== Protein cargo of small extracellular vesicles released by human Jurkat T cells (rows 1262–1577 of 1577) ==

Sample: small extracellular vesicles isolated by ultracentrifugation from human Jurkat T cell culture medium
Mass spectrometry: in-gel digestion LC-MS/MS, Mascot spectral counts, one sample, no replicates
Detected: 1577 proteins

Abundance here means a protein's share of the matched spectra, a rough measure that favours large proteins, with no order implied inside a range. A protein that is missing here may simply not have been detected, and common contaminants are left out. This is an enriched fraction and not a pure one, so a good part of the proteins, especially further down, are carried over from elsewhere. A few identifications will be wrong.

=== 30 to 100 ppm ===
ABI1 (Abl interactor 1) [known location: cytoplasm and nucleus]
ACAD9 (Complex I assembly factor ACAD9, mitochondrial) [known location: mitochondrion]
ACIN1 (Apoptotic chromatin condensation inducer in the nucleus) [known location: nucleus and nucleoplasm]
ACSL4 (Long-chain-fatty-acid--CoA ligase 4) [known location: mitochondrion and peroxisome]
ACTN3 (Alpha-actinin-3)
ACTR10 (Actin-related protein 10) [known location: cytoplasm and cytoskeleton]
ACTR3B (Actin-related protein 3B) [known location: cytoplasm and cytoskeleton]
ADAD1 (Adenosine deaminase domain-containing protein 1) [known location: nucleus]
ADAM17 (Disintegrin and metalloproteinase domain-containing protein 17) [known location: cell membrane]
ADD3 (Gamma-adducin) [known location: cytoplasm and cytoskeleton]
AIMP1 (Aminoacyl tRNA synthase complex-interacting multifunctional protein 1) [known location: nucleus and cytoplasm]
AIP (AH receptor-interacting protein) [known location: cytoplasm]
AKR1B15 (Aldo-keto reductase family 1 member B15) [known location: mitochondrion and cytoplasm]
ALYREF (THO complex subunit 4) [known location: nucleus and cytoplasm]
AMDHD2 (N-acetylglucosamine-6-phosphate deacetylase)
AP1G1 (AP-1 complex subunit gamma-1) [known location: Golgi and cytoplasmic vesicle]
AP1M1 (AP-1 complex subunit mu-1) [known location: Golgi and cytoplasmic vesicle]
AP3D1 (AP-3 complex subunit delta-1) [known location: cytoplasm and Golgi]
APOD (Apolipoprotein D) [known location: secreted]
ARGLU1 (Arginine and glutamate-rich protein 1) [known location: nucleus and chromosome]
ARHGEF2 (Rho guanine nucleotide exchange factor 2) [known location: cytoplasm and cytoskeleton]
ARHGEF28 (Rho guanine nucleotide exchange factor 28) [known location: cytoplasm and cell membrane]
ARPC2 (Actin-related protein 2/3 complex subunit 2) [known location: cytoplasm and cytoskeleton]
ASPM (Abnormal spindle-like microcephaly-associated protein) [known location: cytoplasm and cytoskeleton]
ATG3 (Ubiquitin-like-conjugating enzyme ATG3) [known location: cytoplasm]
ATP13A1 (Endoplasmic reticulum transmembrane helix translocase) [known location: endoplasmic reticulum]
ATP6V1D (V-type proton ATPase subunit D) [known location: membrane and cytoplasmic vesicle]
ATP6V1E2 (V-type proton ATPase subunit E 2)
ATP6V1G1 (V-type proton ATPase subunit G 1) [known location: apical cell membrane]
ATR (Serine/threonine-protein kinase ATR) [known location: nucleus and chromosome]
BABAM2 (BRISC and BRCA1-A complex member 2) [known location: cytoplasm and nucleus]
BLTP3A (Bridge-like lipid transfer protein family member 3A) [known location: late endosome]
BLVRA (Biliverdin reductase A) [known location: cytoplasm and cytosol]
BOP1 (Ribosome biogenesis protein BOP1) [known location: nucleus and nucleolus]
BPNT1 (3'(2'),5'-bisphosphate nucleotidase 1)
BYSL (Bystin) [known location: cytoplasm and nucleus]
BZW1 (eIF5-mimic protein 2)
BZW2 (eIF5-mimic protein 1) [known location: cytoplasm]
C2CD6 (Cation channel sperm-associated targeting subunit tau) [known location: cell projection and cilium]
C4A (Complement C4-A) [known location: secreted and synapse]
CAT (Catalase) [known location: peroxisome]
CCDC175 (Coiled-coil domain-containing protein 175)
CCDC180 (Coiled-coil domain-containing protein 180)
CCDC93 (Coiled-coil domain-containing protein 93) [known location: early endosome]
CCNB1 (G2/mitotic-specific cyclin-B1) [known location: cytoplasm and nucleus]
CD28 (T-cell-specific surface glycoprotein CD28) [known location: cell membrane and cell surface]
CD5 (T-cell surface glycoprotein CD5) [known location: cell membrane]
CD53 (Leukocyte surface antigen CD53) [known location: cell membrane and cell junction]
CDC16 (Cell division cycle protein 16 homolog) [known location: cytoplasm and cytoskeleton]
CDC5L (Cell division cycle 5-like protein) [known location: nucleus and cytoplasm]
CDK11A (Cyclin-dependent kinase 11A) [known location: cytoplasm and nucleus]
CHD7 (Chromodomain-helicase-DNA-binding protein 7) [known location: nucleus and nucleolus]
CHMP1B (Charged multivesicular body protein 1b) [known location: cytoplasm and cytosol]
CHMP2A (Charged multivesicular body protein 2a) [known location: late endosome membrane and nucleus]
CHMP4A (Charged multivesicular body protein 4a) [known location: cytoplasmic vesicle membrane and late endosome membrane]
CHMP6 (Charged multivesicular body protein 6) [known location: endomembrane system and endosome membrane]
CLUH (Clustered mitochondria protein homolog) [known location: cytoplasm and cytoplasmic granule]
CNOT10 (CCR4-NOT transcription complex subunit 10) [known location: cytoplasm and nucleus]
CNOT9 (CCR4-NOT transcription complex subunit 9) [known location: nucleus and cytoplasm]
COG1 (Conserved oligomeric Golgi complex subunit 1) [known location: Golgi]
COPZ1 (Coatomer subunit zeta-1) [known location: cytoplasm and Golgi]
CPNE3 (Copine-3) [known location: nucleus and cytoplasm]
CPSF2 (Cleavage and polyadenylation specificity factor subunit 2) [known location: nucleus]
CPSF3 (Cleavage and polyadenylation specificity factor subunit 3) [known location: nucleus]
CPSF6 (Cleavage and polyadenylation specificity factor subunit 6) [known location: nucleus and nucleoplasm]
CRLF3 (Cytokine receptor-like factor 3) [known location: cytoplasm]
CTBP1 (C-terminal-binding protein 1) [known location: cytoplasm and nucleus]
DBR1 (Lariat debranching enzyme) [known location: nucleus]
DCAF1 (DDB1- and CUL4-associated factor 1) [known location: cytoplasm and nucleus]
DCAF11 (DDB1- and CUL4-associated factor 11)
DCAF7 (DDB1- and CUL4-associated factor 7) [known location: cytoplasm and nucleus]
DNAH14 (Dynein axonemal heavy chain 14) [known location: cytoplasm and cytoskeleton]
DNAH6 (Dynein axonemal heavy chain 6) [known location: cytoplasm and cytoskeleton]
DNAJA2 (DnaJ homolog subfamily A member 2) [known location: membrane]
DNHD1 (Dynein heavy chain domain-containing protein 1) [known location: cell projection and cilium]
DRP2 (Dystrophin-related protein 2) [known location: postsynaptic density and cell projection]
DST (Dystonin) [known location: cytoplasm and cytoskeleton]
EIF2B4 (Translation initiation factor eIF2B subunit delta) [known location: cytoplasm and cytosol]
EIF5 (Eukaryotic translation initiation factor 5) [known location: cytoplasm]
EIF5A2 (Eukaryotic translation initiation factor 5A-2) [known location: cytoplasm and nucleus]
EXOSC10 (Exosome complex component 10) [known location: cytoplasm and nucleus]
EXOSC2 (Exosome complex component RRP4) [known location: cytoplasm and nucleus]
FANCI (Fanconi anemia group I protein) [known location: nucleus and cytoplasm]
FAT3 (Protocadherin Fat 3) [known location: membrane]
FBLL1 (RNA 2'-O-methyltransferase FBLL1) [known location: nucleus and nucleolus]
FBXL18 (F-box/LRR-repeat protein 18)
FRYL (Protein furry homolog-like)
FUBP1 (Far upstream element-binding protein 1) [known location: nucleus]
G3BP2 (Ras GTPase-activating protein-binding protein 2) [known location: cytoplasm and stress granule]
GAK (Cyclin-G-associated kinase) [known location: cytoplasm and perinuclear region]
GBE1 (1,4-alpha-glucan-branching enzyme)
GIMAP6 (GTPase IMAP family member 6) [known location: cytoplasm and cytosol]
GMFG (Glia maturation factor gamma)
GNPDA1 (Glucosamine-6-phosphate deaminase 1) [known location: cytoplasm]
GOLGA7 (Golgin subfamily A member 7) [known location: Golgi]
GPC2 (Glypican-2) [known location: cell membrane and secreted]
GPN1 (GPN-loop GTPase 1) [known location: cytoplasm and nucleus]
GRAP2 (GRB2-related adapter protein 2) [known location: nucleus and cytoplasm]
GRB2 (Growth factor receptor-bound protein 2) [known location: nucleus and cytoplasm]
GSTM1 (Glutathione S-transferase Mu 1) [known location: cytoplasm]
GSTM5 (Glutathione S-transferase Mu 5) [known location: cytoplasm]
GTF2F1 (General transcription factor IIF subunit 1) [known location: nucleus]
GTPBP1 (GTP-binding protein 1) [known location: cytoplasm]
GTPBP4 (GTP-binding protein 4) [known location: nucleus and nucleolus]
HAL (Histidine ammonia-lyase)
HK1 (Hexokinase-1) [known location: mitochondrion and cytoplasm]
HLA-E (HLA class I histocompatibility antigen, alpha chain E) [known location: cell membrane and Golgi]
HMCN1 (Hemicentin-1) [known location: secreted and extracellular space]
HMGB1P1 (High mobility group protein B1-like 1) [known location: nucleus and chromosome]
HOOK3 (Protein Hook homolog 3) [known location: cytoplasm and cytoskeleton]
HPRT1 (Hypoxanthine-guanine phosphoribosyltransferase) [known location: cytoplasm]
HSD17B4 (Peroxisomal multifunctional enzyme type 2) [known location: peroxisome]
HSPA4L (Heat shock 70 kDa protein 4L) [known location: cytoplasm and nucleus]
HTATSF1 (17S U2 SnRNP complex component HTATSF1) [known location: nucleus and chromosome]
HVCN1 (Voltage-gated hydrogen channel 1) [known location: cell membrane and apical cell membrane]
ICAM2 (Intercellular adhesion molecule 2) [known location: membrane and cell projection]
IDI1 (Isopentenyl-diphosphate Delta-isomerase 1) [known location: peroxisome]
IGBP1 (Immunoglobulin-binding protein 1) [known location: cytoplasm]
IPO8 (Importin-8) [known location: cytoplasm and nucleus]
ITCH (E3 ubiquitin-protein ligase Itchy homolog) [known location: cell membrane and cytoplasm]
ITGB3 (Integrin beta-3) [known location: cell membrane and cell projection]
ITK (Tyrosine-protein kinase ITK/TSK) [known location: cytoplasm and nucleus]
KCNAB2 (Voltage-gated potassium channel subunit beta-2) [known location: cytoplasm and membrane]
KIF15 (Kinesin-like protein KIF15) [known location: cytoplasm and cytoskeleton]
KLC2 (Kinesin light chain 2) [known location: cytoplasm and cytoskeleton]
KNTC1 (Kinetochore-associated protein 1) [known location: cytoplasm and nucleus]
KRAS (GTPase KRas) [known location: cell membrane and endomembrane system]
KRT20 (Keratin, type I cytoskeletal 20) [known location: cytoplasm]
LASP1 (LIM and SH3 domain protein 1) [known location: cytoplasm and cell cortex]
LAT (Linker for activation of T-cells family member 1) [known location: cell membrane]
LBR (Delta(14)-sterol reductase LBR) [known location: nucleus and endoplasmic reticulum]
LGALS9B (Galectin-9B)
LIG1 (DNA ligase 1) [known location: nucleus]
LMNA (Prelamin-A/C) [known location: nucleus and nucleoplasm]
LMOD1 (Leiomodin-1) [known location: cytoplasm and myofibril]
LNPEP (Leucyl-cystinyl aminopeptidase) [known location: cell membrane and secreted]
LRBA (Lipopolysaccharide-responsive and beige-like anchor protein) [known location: cell membrane and endoplasmic reticulum]
LRRK1 (Leucine-rich repeat serine/threonine-protein kinase 1) [known location: cytoplasm and cell membrane]
LRRK2 (Leucine-rich repeat serine/threonine-protein kinase 2) [known location: cytoplasmic vesicle and perikaryon]
LRWD1 (Leucine-rich repeat and WD repeat-containing protein 1) [known location: nucleus and chromosome]
LSM4 (U6 snRNA-associated Sm-like protein LSm4) [known location: nucleus]
LSS (Lanosterol synthase) [known location: endoplasmic reticulum]
LYAR (Cell growth-regulating nucleolar protein) [known location: nucleus and nucleolus]
LYPLA1 (Acyl-protein thioesterase 1) [known location: cytoplasm and cell membrane]
MADD (MAP kinase-activating death domain protein) [known location: cell membrane and cytoplasm]
MAGOH (Protein mago nashi homolog) [known location: nucleus and cytoplasm]
MAP1A (Microtubule-associated protein 1A) [known location: cytoplasm and cytoskeleton]
MASTL (Serine/threonine-protein kinase greatwall) [known location: cytoplasm and cytoskeleton]
MDH1 (Malate dehydrogenase, cytoplasmic) [known location: cytoplasm and cytosol]
MOB1B (MOB kinase activator 1B) [known location: cytoplasm and nucleus]
MOB2 (MOB kinase activator 2) [known location: nucleus and cytoplasm]
MOB3A (MOB kinase activator 3A)
MPG (DNA-3-methyladenine glycosylase) [known location: cytoplasm and mitochondrion]
MSH4 (MutS protein homolog 4) [known location: chromosome]
MSH6 (DNA mismatch repair protein Msh6) [known location: nucleus and chromosome]
MTHFD1L (Monofunctional C1-tetrahydrofolate synthase, mitochondrial) [known location: mitochondrion]
MYH3 (Myosin-3) [known location: cytoplasm and myofibril]
MYH8 (Myosin-8) [known location: cytoplasm and myofibril]
MYO1B (Unconventional myosin-Ib)
MYO5C (Unconventional myosin-Vc)
MYO9A (Unconventional myosin-IXa) [known location: membrane and cytoplasm]
NAA50 (N-alpha-acetyltransferase 50) [known location: cytoplasm and nucleus]
NASP (Nuclear autoantigenic sperm protein) [known location: cytoplasm and nucleus]
NAT10 (RNA cytidine acetyltransferase) [known location: nucleus and nucleolus]
NDRG1 (Protein NDRG1) [known location: cytoplasm and cytosol]
NEB (Nebulin) [known location: cytoplasm and myofibril]
NEDD4L (E3 ubiquitin-protein ligase NEDD4-like) [known location: cytoplasm and Golgi]
NF2 (Merlin) [known location: cell projection and filopodium membrane]
NSF (Vesicle-fusing ATPase) [known location: cytoplasm]
NUP85 (Nuclear pore complex protein Nup85) [known location: nucleus and nuclear pore complex]
OBSCN (Obscurin) [known location: cytoplasm and myofibril]
OMA1 (Metalloendopeptidase OMA1, mitochondrial) [known location: mitochondrion]
OXSR1 (Serine/threonine-protein kinase OSR1) [known location: cytoplasm]
P0DOX8 (Immunoglobulin lambda-1 light chain) [known location: secreted and cell membrane]
PABPC4 (Polyadenylate-binding protein 4) [known location: cytoplasm]
PABPN1 (Polyadenylate-binding protein 2) [known location: nucleus and cytoplasm]
PAM (Peptidyl-glycine alpha-amidating monooxygenase) [known location: cytoplasmic vesicle and secretory vesicle membrane]
PDCD6 (Programmed cell death protein 6) [known location: endoplasmic reticulum and cytoplasmic vesicle]
PDE12 (2',5'-phosphodiesterase 12) [known location: mitochondrion]
PDIA3 (Protein disulfide-isomerase A3) [known location: endoplasmic reticulum and melanosome]
PFDN5 (Prefoldin subunit 5) [known location: nucleus and cytoplasm]
PGAM5 (Serine/threonine-protein phosphatase PGAM5, mitochondrial) [known location: mitochondrion]
PGM2L1 (Glucose 1,6-bisphosphate synthase) [known location: cytoplasm and cytosol]
PHF5A (PHD finger-like domain-containing protein 5A) [known location: nucleus]
PHKB (Phosphorylase b kinase regulatory subunit beta) [known location: cell membrane]
PIK3R2 (Phosphatidylinositol 3-kinase regulatory subunit beta)
PIK3R4 (Phosphoinositide 3-kinase regulatory subunit 4) [known location: late endosome and cytoplasmic vesicle]
PKP1 (Plakophilin-1) [known location: cell junction and desmosome]
PLCB4 (1-phosphatidylinositol 4,5-bisphosphate phosphodiesterase beta-4) [known location: cell membrane]
PLCG2 (1-phosphatidylinositol 4,5-bisphosphate phosphodiesterase gamma-2) [known location: membrane raft]
POLR1B (DNA-directed RNA polymerase I subunit RPA2) [known location: nucleus and nucleolus]
POLR2E (DNA-directed RNA polymerases I, II, and III subunit RPABC1) [known location: nucleus and nucleolus]
PPM1G (Protein phosphatase 1G) [known location: cytoplasm and membrane]
PPP2R2B (Serine/threonine-protein phosphatase 2A 55 kDa regulatory subunit B beta isoform) [known location: cytoplasm and cytoskeleton]
PPP2R5E (Serine/threonine-protein phosphatase 2A 56 kDa regulatory subunit epsilon isoform) [known location: cytoplasm]
PPP4C (Serine/threonine-protein phosphatase 4 catalytic subunit) [known location: cytoplasm and nucleus]
PPP4R3B (Serine/threonine-protein phosphatase 4 regulatory subunit 3B) [known location: cytoplasm and cytoskeleton]
PPP6R1 (Serine/threonine-protein phosphatase 6 regulatory subunit 1) [known location: cytoplasm]
PPWD1 (Peptidylprolyl isomerase domain and WD repeat-containing protein 1) [known location: nucleus]
PRIM1 (DNA primase small subunit)
PRIM2 (DNA primase large subunit)
PRKAA1 (5'-AMP-activated protein kinase catalytic subunit alpha-1) [known location: cytoplasm and nucleus]
PRPSAP1 (Phosphoribosyl pyrophosphate synthase-associated protein 1)
PSAT1 (Phosphoserine aminotransferase)
PSIP1 (PC4 and SFRS1-interacting protein) [known location: nucleus]
PSMD4 (26S proteasome non-ATPase regulatory subunit 4)
PSMG1 (Proteasome assembly chaperone 1) [known location: cytoplasm and endoplasmic reticulum]
PTBP3 (Polypyrimidine tract-binding protein 3)
PTER (N-acetyltaurine hydrolase) [known location: cytoplasm and cytosol]
PTK7 (Inactive tyrosine-protein kinase 7) [known location: membrane and cell junction]
PTPN11 (Tyrosine-protein phosphatase non-receptor type 11) [known location: cytoplasm and nucleus]
PTPN2 (Tyrosine-protein phosphatase non-receptor type 2) [known location: endoplasmic reticulum and nucleus]
PTPN7 (Tyrosine-protein phosphatase non-receptor type 7) [known location: cytoplasm and cytoskeleton]
PUM3 (Pumilio homolog 3) [known location: nucleus and nucleolus]
PYGL (Glycogen phosphorylase, liver form) [known location: cytoplasm and cytosol]
PYGM (Glycogen phosphorylase, muscle form)
RAB2A (Ras-related protein Rab-2A) [known location: endoplasmic reticulum and melanosome]
RAB6D (Ras-related protein Rab-6D)
RABGGTA (Geranylgeranyl transferase type-2 subunit alpha)
RAP1GDS1 (Rap1 GTPase-GDP dissociation stimulator 1) [known location: cytoplasm and cytosol]
RAP2B (Ras-related protein Rap-2b) [known location: recycling endosome membrane]
RASAL3 (RAS protein activator like-3) [known location: cytoplasm and cell cortex]
RBM22 (Pre-mRNA-splicing factor RBM22) [known location: nucleus and cytoplasm]
RGPD3 (RanBP2-like and GRIP domain-containing protein 3)
RGS3 (Regulator of G-protein signaling 3) [known location: cytoplasm and nucleus]
RGS9 (Regulator of G-protein signaling 9) [known location: membrane]
RHEB (GTP-binding protein Rheb) [known location: endomembrane system and lysosome]
RNF20 (E3 ubiquitin-protein ligase BRE1A) [known location: nucleus]
RNF40 (E3 ubiquitin-protein ligase BRE1B) [known location: nucleus]
RO60 (RNA-binding protein RO60) [known location: cytoplasm]
RPIA (Ribose-5-phosphate isomerase)
RPL36A (Large ribosomal subunit protein eL42) [known location: cytoplasm]
RPRD2 (Regulation of nuclear pre-mRNA domain-containing protein 2)
RPS27 (Small ribosomal subunit protein eS27) [known location: cytoplasm and nucleus]
RPTOR (Regulatory-associated protein of mTOR) [known location: lysosome and cytoplasm]
RRBP1 (Ribosome-binding protein 1) [known location: endoplasmic reticulum]
RRP12 (RRP12-like protein) [known location: nucleus and nucleolus]
RTRAF (RNA transcription, translation and transport factor protein) [known location: nucleus and cytoplasm]
RYR3 (Ryanodine receptor 3) [known location: sarcoplasmic reticulum membrane]
SAFB (Scaffold attachment factor B1) [known location: nucleus]
SCAMP2 (Secretory carrier-associated membrane protein 2) [known location: Golgi and recycling endosome membrane]
SCFD1 (Sec1 family domain-containing protein 1) [known location: cytoplasm and endoplasmic reticulum]
SCYL1 (N-terminal kinase-like protein) [known location: cytoplasm and cytoskeleton]
SEC23A (Protein transport protein Sec23A) [known location: cytoplasmic vesicle and copii-coated vesicle membrane]
SEC23B (Protein transport protein Sec23B) [known location: cytoplasmic vesicle and copii-coated vesicle membrane]
SEC24A (Protein transport protein Sec24A) [known location: cytoplasmic vesicle and copii-coated vesicle membrane]
SETSIP (Protein SETSIP) [known location: cytoplasm and nucleus]
SETX (Probable helicase senataxin) [known location: nucleus and nucleoplasm]
SH3GL1 (Endophilin-A2) [known location: cytoplasm and early endosome membrane]
SH3KBP1 (SH3 domain-containing kinase-binding protein 1) [known location: cytoplasm and cytoskeleton]
SHCBP1 (SHC SH2 domain-binding protein 1) [known location: midbody and cytoplasm]
SKIC3 (Superkiller complex protein 3) [known location: cytoplasm and nucleus]
SKP1 (S-phase kinase-associated protein 1)
SLC16A7 (Monocarboxylate transporter 2) [known location: cell membrane and basolateral cell membrane]
SLC67A1 (Solute carrier family 67 member A1) [known location: apical cell membrane]
SLC9C2 (Sodium/hydrogen exchanger 11) [known location: membrane]
SMARCA1 (SWI/SNF-related matrix-associated actin-dependent regulator of chromatin subfamily A member 1) [known location: nucleus and chromosome]
SMARCA2 (SWI/SNF-related matrix-associated actin-dependent regulator of chromatin subfamily A member 2) [known location: nucleus]
SMS (Spermine synthase)
SNRPG (Small nuclear ribonucleoprotein G) [known location: cytoplasm and cytosol]
SNX1 (Sorting nexin-1) [known location: endosome membrane and Golgi]
SNX2 (Sorting nexin-2) [known location: early endosome membrane and cell projection]
SORT1 (Sortilin) [known location: Golgi and endosome membrane]
SPTBN2 (Spectrin beta chain, non-erythrocytic 2) [known location: cytoplasm and cytoskeleton]
SRC (Proto-oncogene tyrosine-protein kinase Src) [known location: cell membrane and mitochondrion]
SRSF9 (Serine/arginine-rich splicing factor 9) [known location: nucleus]
ST13P5 (Putative protein FAM10A5) [known location: cytoplasm]
STX2 (Syntaxin-2) [known location: membrane]
STX4 (Syntaxin-4) [known location: cell membrane and cell projection]
SUPT6H (Transcription elongation factor SPT6) [known location: nucleus]
SYNGR2 (Synaptogyrin-2) [known location: cytoplasmic vesicle membrane and cytoplasmic vesicle]
TBC1D15 (TBC1 domain family member 15) [known location: cytoplasm]
TBC1D5 (TBC1 domain family member 5) [known location: endosome membrane and cytoplasmic vesicle]
TBC1D8B (TBC1 domain family member 8B) [known location: cytoplasm and cytosol]
TDRD9 (ATP-dependent RNA helicase TDRD9) [known location: cytoplasm and nucleus]
TEX15 (Testis-expressed protein 15) [known location: cytoplasm and nucleus]
TFIP11 (Tuftelin-interacting protein 11) [known location: cytoplasm and nucleus]
THOC3 (THO complex subunit 3) [known location: nucleus]
THRAP3 (Thyroid hormone receptor-associated protein 3) [known location: nucleus and nucleoplasm]
THUMPD1 (THUMP domain-containing protein 1)
TIPRL (TIP41-like protein) [known location: cytoplasm]
TLE1 (Transducin-like enhancer protein 1) [known location: nucleus]
TNPO2 (Transportin-2) [known location: cytoplasm and nucleus]
TRAC (T cell receptor alpha chain constant) [known location: cell membrane]
TRAV8-2 (T cell receptor alpha variable 8-2) [known location: cell membrane]
TRBV12-4 (T cell receptor beta variable 12-4) [known location: cell membrane]
TRMT1 (tRNA (guanine(26)-N(2))-dimethyltransferase) [known location: mitochondrion and nucleus]
TRRAP (Transformation/transcription domain-associated protein) [known location: nucleus]
TSN (Translin) [known location: cytoplasm and nucleus]
TTC5 (Tetratricopeptide repeat protein 5) [known location: nucleus and cytoplasm]
TTF2 (Transcription termination factor 2) [known location: cytoplasm and nucleus]
U2AF1 (Splicing factor U2AF 35 kDa subunit) [known location: nucleus]
UAP1 (UDP-N-acetylhexosamine pyrophosphorylase) [known location: cytoplasm and cytosol]
UBE2NL (Putative ubiquitin-conjugating enzyme E2 N-like)
UNC13C (Protein unc-13 homolog C) [known location: cytoplasm and membrane]
USP10 (Ubiquitin carboxyl-terminal hydrolase 10) [known location: cytoplasm and nucleus]
USP47 (Ubiquitin carboxyl-terminal hydrolase 47) [known location: cytoplasm]
UTP18 (U3 small nucleolar RNA-associated protein 18 homolog) [known location: nucleus and nucleolus]
VAMP5 (Vesicle-associated membrane protein 5) [known location: cell membrane and endomembrane system]
VANGL1 (Vang-like protein 1) [known location: cell membrane]
VBP1 (Prefoldin subunit 3) [known location: cytoplasm and nucleus]
VCL (Vinculin) [known location: cell membrane and cell junction]
VPS18 (Vacuolar protein sorting-associated protein 18 homolog) [known location: late endosome membrane and lysosome]
VPS26A (Vacuolar protein sorting-associated protein 26A) [known location: cytoplasm and endosome membrane]
VPS33A (Vacuolar protein sorting-associated protein 33A) [known location: cytoplasmic vesicle and late endosome membrane]
VPS52 (Vacuolar protein sorting-associated protein 52 homolog) [known location: Golgi and endosome membrane]
WDR11 (WD repeat-containing protein 11) [known location: cytoplasm and cytoskeleton]
WDR46 (WD repeat-containing protein 46) [known location: nucleus and nucleolus]
WDR70 (WD repeat-containing protein 70)
XAB2 (Pre-mRNA-splicing factor SYF1) [known location: nucleus]
XIRP2 (Xin actin-binding repeat-containing protein 2) [known location: cell junction]
YPEL5 (Protein yippee-like 5) [known location: nucleus and cytoplasm]
ZFR (Zinc finger RNA-binding protein) [known location: nucleus and cytoplasm]
ZNF74 (Zinc finger protein 74) [known location: nucleus]
ZRSR2P1 (U2 small nuclear ribonucleoprotein auxiliary factor 35 kDa subunit-related protein 1) [known location: nucleus]
ZW10 (Centromere/kinetochore protein zw10 homolog) [known location: cytoplasm and endoplasmic reticulum]